Title: Schizosaccharomyces pombe arp5, Actin-like protein arp5

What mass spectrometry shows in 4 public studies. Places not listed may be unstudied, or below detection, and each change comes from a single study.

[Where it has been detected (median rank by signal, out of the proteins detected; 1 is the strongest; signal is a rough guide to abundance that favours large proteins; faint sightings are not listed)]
  cultured cells [no. 1300 of 2400 (3 studies, 1300 to 1400)]

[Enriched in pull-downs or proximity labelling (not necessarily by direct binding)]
  GFP-CENP-A (Cnp1) pull-down vs untagged control, in anti-GFP pull-downs of MNase-solubilized chromatin from fission yeast cells: 80-fold (n=4)
  Hap2-GFP pull-down vs untagged control, in anti-GFP pull-downs from fission yeast cells: 50000-fold (n=3)
  Ino80-3HA pull-down vs untagged control, in anti-HA pull-downs from fission yeast cells: 2300-fold (n=3)